Title: Caenorhabditis elegans dnj-16, J domain-containing protein

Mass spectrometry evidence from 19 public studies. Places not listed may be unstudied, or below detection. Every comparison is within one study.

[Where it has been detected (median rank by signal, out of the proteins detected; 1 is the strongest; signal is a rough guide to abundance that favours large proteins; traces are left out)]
• young adult — no. 1000 of 5200 (2 studies, 610 to 1500)
• whole animal — no. 1800 of 5000 (3 studies, 1800 to 2000)
• whole organism — no. 1900 of 4100 (6 studies, 1500 to 2300)
• intestine — no. 1400 of 2100 (1 study)
• whole body — no. 2300 of 5100 (4 studies, 1400 to 2500)
• gonad — no. 1700 of 2700 (1 study)
• dauer larva — no. 2100 of 3100 (1 study)

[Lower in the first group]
• added Hsp16.2 vs no added chaperone [insoluble fraction of lysate from non-synchronized hsp-17 deletion Caenorhabditis elegans heated at 37 °C]: 3.1-fold (n=4)
• daf-2(e1370) vs wild type, both at day 15 of adulthood [whole adult C. elegans worms]: 1.7-fold (n=4)

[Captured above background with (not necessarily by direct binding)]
• MSTR-1::TurboID pull-down vs wild-type N2 (no TurboID) [streptavidin pull-downs from L4-stage Caenorhabditis elegans worms grown on OP50 with biotin at 25 C]: quantified only in MSTR-1 TurboID (n=3)
• UFD-3 TurboID pull-down vs no TurboID control [streptavidin pull-downs from Caenorhabditis elegans worms]: 10-fold (n=3)

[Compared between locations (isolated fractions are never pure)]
• gonad vs intestine, single-worm tissue [Caenorhabditis elegans]: 3.2-fold lower (n=6)